== A0A287Y1R0 – Catalase, Hordeum vulgare ==

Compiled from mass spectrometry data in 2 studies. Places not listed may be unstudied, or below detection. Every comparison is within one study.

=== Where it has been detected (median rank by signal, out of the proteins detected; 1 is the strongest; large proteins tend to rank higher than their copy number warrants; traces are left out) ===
* root	#340 of 1900 (1 study)
* shoot	#440 of 1800 (1 study)
* root tip	#1200 of 3900 (1 study)